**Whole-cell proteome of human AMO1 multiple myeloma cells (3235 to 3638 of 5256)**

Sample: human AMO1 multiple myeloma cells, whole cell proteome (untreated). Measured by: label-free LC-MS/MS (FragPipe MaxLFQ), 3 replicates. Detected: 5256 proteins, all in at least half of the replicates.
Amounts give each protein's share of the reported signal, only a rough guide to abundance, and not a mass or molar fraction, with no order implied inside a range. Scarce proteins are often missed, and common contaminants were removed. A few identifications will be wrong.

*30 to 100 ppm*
AAMP, Angio-associated migratory cell protein
AASS, Alpha-aminoadipic semialdehyde synthase, mitochondrial
ABAT, 4-aminobutyrate aminotransferase, mitochondrial
ABCB8, Mitochondrial potassium channel ATP-binding subunit
ABHD12, Lysophosphatidylserine lipase ABHD12
ABT1, Activator of basal transcription 1
ACAD8, Isobutyryl-CoA dehydrogenase, mitochondrial
ADO, 2-aminoethanethiol dioxygenase
AFTPH, Aftiphilin
AGL, Glycogen debranching enzyme
AHCYL2, Adenosylhomocysteinase 3
ALDH3A2, Aldehyde dehydrogenase family 3 member A2
AMDHD2, N-acetylglucosamine-6-phosphate deacetylase
ANAPC4, Anaphase-promoting complex subunit 4
ANAPC7, Anaphase-promoting complex subunit 7
ANKRD28, Serine/threonine-protein phosphatase 6 regulatory ankyrin repeat subunit A
ANKRD44, Serine/threonine-protein phosphatase 6 regulatory ankyrin repeat subunit B
AP3S2, AP-3 complex subunit sigma-2
APTX, Aprataxin
ARAP1, Arf-GAP with Rho-GAP domain, ANK repeat and PH domain-containing protein 1
ARID2, AT-rich interactive domain-containing protein 2
ARIH2, E3 ubiquitin-protein ligase ARIH2
ARNT, Aryl hydrocarbon receptor nuclear translocator
ASPH, Aspartyl/asparaginyl beta-hydroxylase
ATAD3B, ATPase family AAA domain-containing protein 3B
ATL2, Atlastin-2
ATP11B, Phospholipid-transporting ATPase IF
ATP6V1D, V-type proton ATPase subunit D
ATPAF2, ATP synthase mitochondrial F1 complex assembly factor 2
ATRX, Transcriptional regulator ATRX
ATXN2, Ataxin-2
BAG5, BAG family molecular chaperone regulator 5
BBX, HMG box transcription factor BBX
BCKDK, Branched-chain alpha-ketoacid dehydrogenase kinase
BIRC6, Dual E2 ubiquitin-conjugating enzyme/E3 ubiquitin-protein ligase BIRC6
BLOC1S4, Biogenesis of lysosome-related organelles complex 1 subunit 4
BLOC1S5, Biogenesis of lysosome-related organelles complex 1 subunit 5
BORCS5, BLOC-1-related complex subunit 5
BRD3, Bromodomain-containing protein 3
BRD8, Bromodomain-containing protein 8
BSDC1, BSD domain-containing protein 1
BTN3A3, Butyrophilin subfamily 3 member A3
C15orf40, UPF0235 protein C15orf40
C8orf33, UPF0488 protein C8orf33
CA2, Carbonic anhydrase 2
CACTIN, Splicing factor Cactin
CARD16, Caspase recruitment domain-containing protein 16
CARNMT1, Carnosine N-methyltransferase
CCDC167, Coiled-coil domain-containing protein 167
CCDC22, Coiled-coil domain-containing protein 22
CCDC25, Coiled-coil domain-containing protein 25
CCDC32, Coiled-coil domain-containing protein 32
CCDC88C, Protein Daple
CCPG1, Cell cycle progression protein 1
CD99L2, CD99 antigen-like protein 2
CDC27, Cell division cycle protein 27 homolog
CDIPT, CDP-diacylglycerol--inositol 3-phosphatidyltransferase
CENPB, Major centromere autoantigen B
CENPC, Centromere protein C
CEP128, Centrosomal protein of 128 kDa
CHD7, Chromodomain-helicase-DNA-binding protein 7
CHMP2B, Charged multivesicular body protein 2b
CLCC1, Chloride channel CLIC-like protein 1
CLK3, Dual specificity protein kinase CLK3
CLPB, Mitochondrial disaggregase
CLPTM1, Putative lipid scramblase CLPTM1
CMTR1, Cap-specific mRNA (nucleoside-2'-O-)-methyltransferase 1
COA7, Cytochrome c oxidase assembly factor 7
COG1, Conserved oligomeric Golgi complex subunit 1
COG2, Conserved oligomeric Golgi complex subunit 2
COG7, Conserved oligomeric Golgi complex subunit 7
COIL, Coilin
COMMD2, COMM domain-containing protein 2
COMMD4, COMM domain-containing protein 4
COPG2, Coatomer subunit gamma-2
COX11, Cytochrome c oxidase assembly protein COX11, mitochondrial
CROCC, Rootletin
CTTN, Src substrate cortactin
CYP20A1, Cytochrome P450 20A1
CYTH1, Cytohesin-1
DCTN3, Dynactin subunit 3
DCTN4, Dynactin subunit 4
DDAH2, Putative hydrolase DDAH2
DDX20, Probable ATP-dependent RNA helicase DDX20
DDX49, Probable ATP-dependent RNA helicase DDX49
DEF6, Differentially expressed in FDCP 6 homolog
DERL1, Derlin-1
DHX29, ATP-dependent RNA helicase DHX29
DHX38, Pre-mRNA-splicing factor ATP-dependent RNA helicase PRP16
DIDO1, Death-inducer obliterator 1
DIS3L2, DIS3-like exonuclease 2
DNAAF5, Dynein axonemal assembly factor 5
DNAJB2, DnaJ homolog subfamily B member 2
DNAJC1, DnaJ homolog subfamily C member 1
DNAJC13, DnaJ homolog subfamily C member 13
DNM3, Dynamin-3
DOCK10, Dedicator of cytokinesis protein 10
DOHH, Deoxyhypusine hydroxylase
DPH1, 2-(3-amino-3-carboxypropyl)histidine synthase subunit 1
DUS3L, tRNA-dihydrouridine(47) synthase [NAD(P)(+)]-like
EEFSEC, Selenocysteine-specific elongation factor
ELOA, Elongin-A
ELP1, Elongator complex protein 1
ELP2, Elongator complex protein 2
EMC10, ER membrane protein complex subunit 10
ENDOD1, Endonuclease domain-containing 1 protein
EVL, Ena/VASP-like protein
EXOSC4, Exosome complex component RRP41
FAM210A, Protein FAM210A
FAM91A1, Protein FAM91A1
FASTKD2, FAST kinase domain-containing protein 2, mitochondrial
FER, Tyrosine-protein kinase Fer
FGD3, FYVE, RhoGEF and PH domain-containing protein 3
FGD4, FYVE, RhoGEF and PH domain-containing protein 4
FNTA, Protein farnesyltransferase/geranylgeranyltransferase type-1 subunit alpha
FOCAD, Focadhesin
GALNT7, N-acetylgalactosaminyltransferase 7
GAPVD1, GTPase-activating protein and VPS9 domain-containing protein 1
GATD1, Glutamine amidotransferase-like class 1 domain-containing protein 1
GCHFR, GTP cyclohydrolase 1 feedback regulatory protein
GET4, Golgi to ER traffic protein 4 homolog
GHDC, GH3 domain-containing protein
GINS4, DNA replication complex GINS protein SLD5
GIPC1, PDZ domain-containing protein GIPC1
GIT1, ARF GTPase-activating protein GIT1
GLIPR2, Golgi-associated plant pathogenesis-related protein 1
GLRX2, Glutaredoxin-2, mitochondrial
GNE, Bifunctional UDP-N-acetylglucosamine 2-epimerase/N-acetylmannosamine kinase
GNL2, Nucleolar GTP-binding protein 2
GOSR2, Golgi SNAP receptor complex member 2
GPR89A, Golgi pH regulator A
GSKIP, GSK3B-interacting protein
GSTZ1, Maleylacetoacetate isomerase
GTF3C2, General transcription factor 3C polypeptide 2
GUK1, Guanylate kinase
GXYLT1, Glucoside xylosyltransferase 1
HACL1, 2-hydroxyacyl-CoA lyase 1
HAUS8, HAUS augmin-like complex subunit 8
HDAC7, Histone deacetylase 7
HEATR3, HEAT repeat-containing protein 3
HLTF, Helicase-like transcription factor
HMCES, Abasic site processing protein HMCES
HMGCS1, Hydroxymethylglutaryl-CoA synthase, cytoplasmic
HSD17B11, Estradiol 17-beta-dehydrogenase 11
HSD17B8, (3R)-3-hydroxyacyl-CoA dehydrogenase
HSF1, Heat shock factor protein 1
HTD2, Hydroxyacyl-thioester dehydratase type 2, mitochondrial
IFT25, Intraflagellar transport protein 25 homolog
IKBIP, Inhibitor of nuclear factor kappa-B kinase-interacting protein
ING1, Inhibitor of growth protein 1
INO80E, INO80 complex subunit E
INPP4A, Inositol polyphosphate-4-phosphatase type I A
INTS11, Integrator complex subunit 11
INTS6, Integrator complex subunit 6
IQSEC1, IQ motif and SEC7 domain-containing protein 1
IREB2, Iron-responsive element-binding protein 2
IRGQ, Immunity-related GTPase family Q protein
ISG15, Ubiquitin-like protein ISG15
ITCH, E3 ubiquitin-protein ligase Itchy homolog
ITSN2, Intersectin-2
KCTD12, BTB/POZ domain-containing protein KCTD12
KIF2C, Kinesin-like protein KIF2C
L1RE1, LINE-1 retrotransposable element ORF1 protein
LCMT1, Leucine carboxyl methyltransferase 1
LDLRAP1, Low density lipoprotein receptor adapter protein 1
LMAN2L, VIP36-like protein
LRRFIP2, Leucine-rich repeat flightless-interacting protein 2
LRWD1, Leucine-rich repeat and WD repeat-containing protein 1
LUC7L, Putative RNA-binding protein Luc7-like 1
MAP2K4, Dual specificity mitogen-activated protein kinase kinase 4
MAP4K1, Mitogen-activated protein kinase kinase kinase kinase 1
MAPK13, Mitogen-activated protein kinase 13
MAPK14, Mitogen-activated protein kinase 14
MARCHF5, E3 ubiquitin-protein ligase MARCHF5
MBD3, Methyl-CpG-binding domain protein 3
MCAM, Cell surface glycoprotein MUC18
MEAK7, MTOR-associated protein MEAK7
MED1, Mediator of RNA polymerase II transcription subunit 1
MED16, Mediator of RNA polymerase II transcription subunit 16
MED29, Mediator of RNA polymerase II transcription subunit 29
MED30, Mediator of RNA polymerase II transcription subunit 30
MEPCE, 7SK snRNA methylphosphate capping enzyme
METTL17, Ribosome assembly protein METTL17, mitochondrial
METTL2B, tRNA N(3)-cytidine methyltransferase METTL2B
MGME1, Mitochondrial genome maintenance exonuclease 1
MICAL3, [F-actin]-monooxygenase MICAL3
MICOS10, MICOS complex subunit MIC10
MIDEAS, Mitotic deacetylase-associated SANT domain protein
MIER1, Mesoderm induction early response protein 1
MINPP1, Multiple inositol polyphosphate phosphatase 1
MKRN2, E3 ubiquitin-protein ligase makorin-2
MORF4L1, Mortality factor 4-like protein 1
MOSPD2, Motile sperm domain-containing protein 2
MPRIP, Myosin phosphatase Rho-interacting protein
MRPL16, Large ribosomal subunit protein uL16m
MRPL17, Large ribosomal subunit protein bL17m
MRPL18, Large ribosomal subunit protein uL18m
MRPL22, Large ribosomal subunit protein uL22m
MRPL27, Large ribosomal subunit protein bL27m
MRPL28, Large ribosomal subunit protein bL28m
MRPL38, Large ribosomal subunit protein mL38
MRPL47, Large ribosomal subunit protein uL29m
MRPL52, Large ribosomal subunit protein mL52
MRPS15, Small ribosomal subunit protein uS15m
MRPS33, Small ribosomal subunit protein mS33
MTCH1, Mitochondrial carrier homolog 1
MTOR, Serine/threonine-protein kinase mTOR
MTPAP, Poly(A) RNA polymerase, mitochondrial
MTRES1, Mitochondrial transcription rescue factor 1
MVB12A, Multivesicular body subunit 12A
MYO5B, Unconventional myosin-Vb
MZT2B, Mitotic-spindle organizing protein 2B
NAA25, N-alpha-acetyltransferase 25, NatB auxiliary subunit
NAGA, Alpha-N-acetylgalactosaminidase
NAV1, Neuron navigator 1
NAXD, ATP-dependent (S)-NAD(P)H-hydrate dehydratase
NBN, Nibrin
NCAPD2, Condensin complex subunit 1
NCAPG, Condensin complex subunit 3
NCK1, SH2/SH3 adapter protein NCK1
NCOA2, Nuclear receptor coactivator 2
NCOA3, Nuclear receptor coactivator 3
NCOR1, Nuclear receptor corepressor 1
NDC1, Nucleoporin NDC1
NECAP2, Adaptin ear-binding coat-associated protein 2
NEK9, Serine/threonine-protein kinase Nek9
NFKBIA, NF-kappa-B inhibitor alpha
NHEJ1, Non-homologous end-joining factor 1
NHLRC2, NHL repeat-containing protein 2
NIPBL, Nipped-B-like protein
NLN, Neurolysin, mitochondrial
NOC4L, Nucleolar complex protein 4 homolog
NOP14, Nucleolar protein 14
NSRP1, Nuclear speckle splicing regulatory protein 1
NT5C3A, Cytosolic 5'-nucleotidase 3A
NT5DC1, 5'-nucleotidase domain-containing protein 1
NT5E, 5'-nucleotidase
NUDT1, Oxidized purine nucleoside triphosphate hydrolase
NUDT3, Diphosphoinositol polyphosphate phosphohydrolase 1
NUP42, Nucleoporin NUP42
OVCA2, Esterase OVCA2
PAK1, Serine/threonine-protein kinase PAK 1
PAPOLA, Poly(A) polymerase alpha
PARVB, Beta-parvin
PAXBP1, PAX3- and PAX7-binding protein 1
PCBD2, Pterin-4-alpha-carbinolamine dehydratase 2
PCIF1, mRNA (2'-O-methyladenosine-N(6)-)-methyltransferase
PCM1, Pericentriolar material 1 protein
PCYOX1L, Prenylcysteine oxidase 1-like
PDPR, Pyruvate dehydrogenase phosphatase regulatory subunit, mitochondrial
PDXP, Chronophin
PECR, Peroxisomal trans-2-enoyl-CoA reductase
PEX3, Peroxisomal biogenesis factor 3
PHC2, Polyhomeotic-like protein 2
PHIP, PH-interacting protein
PIP4K2B, Phosphatidylinositol 5-phosphate 4-kinase type-2 beta
PLBD2, Putative phospholipase B-like 2
PNKP, Bifunctional polynucleotide phosphatase/kinase
POGLUT1, Protein O-glucosyltransferase 1
POLE3, DNA polymerase epsilon subunit 3
POLR1E, DNA-directed RNA polymerase I subunit RPA49
POLR2G, DNA-directed RNA polymerase II subunit RPB7
POLR2J, DNA-directed RNA polymerase II subunit RPB11-a
POLRMT, DNA-directed RNA polymerase, mitochondrial
POMP, Proteasome maturation protein
PPP1R18, Phostensin
PPP2R1B, Serine/threonine-protein phosphatase 2A 65 kDa regulatory subunit A beta isoform
PPP6C, Serine/threonine-protein phosphatase 6 catalytic subunit
PRDM1, PR domain zinc finger protein 1
PRKAR1B, cAMP-dependent protein kinase type I-beta regulatory subunit
PRKCA, Protein kinase C alpha type
PRPF39, Pre-mRNA-processing factor 39
PSMD10, 26S proteasome non-ATPase regulatory subunit 10
PSMG1, Proteasome assembly chaperone 1
PSMG2, Proteasome assembly chaperone 2
PSMG4, Proteasome assembly chaperone 4
PTBP2, Polypyrimidine tract-binding protein 2
PYURF, Protein preY, mitochondrial
QTRT2, Queuine tRNA-ribosyltransferase accessory subunit 2
RAB27A, Ras-related protein Rab-27A
RAB39B, Ras-related protein Rab-39B
RABGEF1, Rab5 GDP/GTP exchange factor
RBM5, RNA-binding protein 5
RBPJ, Recombining binding protein suppressor of hairless
RBX1, E3 ubiquitin-protein ligase RBX1
RCC1L, RCC1-like G exchanging factor-like protein
RDH14, Retinol dehydrogenase 14
RELA, Transcription factor p65
RFT1, Man(5)GlcNAc(2)-PP-dolichol translocation protein RFT1
RMDN3, Regulator of microtubule dynamics protein 3
RNF114, E3 ubiquitin-protein ligase RNF114
RNF2, E3 ubiquitin-protein ligase RING2
RPAP1, RNA polymerase II-associated protein 1
RPP38, Ribonuclease P protein subunit p38
RPS6KA5, Ribosomal protein S6 kinase alpha-5
RPS6KB1, Ribosomal protein S6 kinase beta-1
RPUSD2, Pseudouridylate synthase RPUSD2
RRM2, Ribonucleoside-diphosphate reductase subunit M2
RRM2B, Ribonucleoside-diphosphate reductase subunit M2 B
RRP36, Ribosomal RNA processing protein 36 homolog
RRP7A, Ribosomal RNA-processing protein 7 homolog A
RSF1, Remodeling and spacing factor 1
RSRC1, Serine/Arginine-related protein 53
RUNX2, Runt-related transcription factor 2
RUSF1, RUS family member 1
SCAF8, SR-related and CTD-associated factor 8
SCRN2, Secernin-2
SCRN3, Secernin-3
SCYL2, SCY1-like protein 2
SDAD1, Protein SDA1 homolog
SEC24B, Protein transport protein Sec24B
SELENOT, Thioredoxin reductase-like selenoprotein T
SEMA4A, Semaphorin-4A
SETD3, Actin-histidine N-methyltransferase
SETDB1, Histone-lysine N-methyltransferase SETDB1
SFXN2, Sideroflexin-2
SHPK, Sedoheptulokinase
SIL1, Nucleotide exchange factor SIL1
SLC33A1, Acetyl-coenzyme A transporter 1
SLC38A5, Sodium-coupled neutral amino acid transporter 5
SLC39A6, Zinc transporter ZIP6
SLX9, Ribosome biogenesis protein SLX9 homolog
SMN1, Survival motor neuron protein
SMYD5, Protein-lysine N-trimethyltransferase SMYD5
SNTB2, Beta-2-syntrophin
SNX8, Sorting nexin-8
SPATS2, Spermatogenesis-associated serine-rich protein 2
SPECC1, Cytospin-B
SPOUT1, 28S rRNA (uridine-N(3))-methyltransferase
SRPK1, SRSF protein kinase 1
STAM2, Signal transducing adapter molecule 2
STAT5B, Signal transducer and activator of transcription 5B
STAU2, Double-stranded RNA-binding protein Staufen homolog 2
STOM, Stomatin
STRN, Striatin
STUB1, E3 ubiquitin-protein ligase CHIP
STX18, Syntaxin-18
STX6, Syntaxin-6
STXBP3, Syntaxin-binding protein 3
SUGP2, SURP and G-patch domain-containing protein 2
SULT1A1, Sulfotransferase 1A1
TAB1, TGF-beta-activated kinase 1 and MAP3K7-binding protein 1
TAF6, Transcription initiation factor TFIID subunit 6
TARBP2, RISC-loading complex subunit TARBP2
TCF3, Transcription factor E2-alpha
TDRKH, Tudor and KH domain-containing protein
THG1L, Probable tRNA(His) guanylyltransferase
THOC6, THO complex subunit 6
THUMPD3, tRNA (guanine(6)-N(2))-methyltransferase THUMP3
TIMM21, Mitochondrial import inner membrane translocase subunit Tim21
TIMM23, Mitochondrial import inner membrane translocase subunit Tim23
TIMM29, Mitochondrial import inner membrane translocase subunit Tim29
TMEM14C, Transmembrane protein 14C
TMEM214, Transmembrane protein 214
TMEM259, Membralin
TMEM41A, Transmembrane protein 41A
TMEM97, Sigma intracellular receptor 2
TNFRSF10B, Tumor necrosis factor receptor superfamily member 10B
TOLLIP, Toll-interacting protein
TOMM7, Mitochondrial import receptor subunit TOM7 homolog
TPMT, Thiopurine S-methyltransferase
TRABD, TraB domain-containing protein
TRAF2, TNF receptor-associated factor 2
TRAPPC11, Trafficking protein particle complex subunit 11
TRAPPC9, Trafficking protein particle complex subunit 9
TSEN15, tRNA-splicing endonuclease subunit Sen15
TTC33, Tetratricopeptide repeat protein 33
TVP23B, Golgi apparatus membrane protein TVP23 homolog B
TXNDC11, Thioredoxin domain-containing protein 11
UBASH3B, Ubiquitin-associated and SH3 domain-containing protein B
UIMC1, BRCA1-A complex subunit RAP80
UNC93B1, Protein unc-93 homolog B1
UNK, RING finger protein unkempt homolog
UQCC1, Ubiquinol-cytochrome c reductase complex assembly factor 1
URB1, Nucleolar pre-ribosomal-associated protein 1
USP13, Ubiquitin carboxyl-terminal hydrolase 13
USP19, Ubiquitin carboxyl-terminal hydrolase 19
USP3, Ubiquitin carboxyl-terminal hydrolase 3
USP47, Ubiquitin carboxyl-terminal hydrolase 47
VAMP7, Vesicle-associated membrane protein 7
VPS18, Vacuolar protein sorting-associated protein 18 homolog
VPS28, Vacuolar protein sorting-associated protein 28 homolog
VPS33B, Vacuolar protein sorting-associated protein 33B
VPS53, Vacuolar protein sorting-associated protein 53 homolog
VPS72, Vacuolar protein sorting-associated protein 72 homolog
WAPL, Wings apart-like protein homolog
WASHC3, WASH complex subunit 3
WDR33, pre-mRNA 3' end processing protein WDR33
WDR37, WD repeat-containing protein 37
WDR55, WD repeat-containing protein 55
XAB2, Pre-mRNA-splicing factor SYF1
YIPF2, Protein YIPF2
YIPF6, Protein YIPF6
YJU2, Splicing factor YJU2
YTHDC1, YTH domain-containing protein 1
YTHDF1, YTH domain-containing family protein 1
ZC3H8, Zinc finger CCCH domain-containing protein 8
ZCCHC9, Zinc finger CCHC domain-containing protein 9
ZEB1, Zinc finger E-box-binding homeobox 1
ZNF24, Zinc finger protein 24
ZNF316, Zinc finger protein 316
ZNF787, Zinc finger protein 787
ZNF830, Zinc finger protein 830
ZNG1A, Zinc-regulated GTPase metalloprotein activator 1A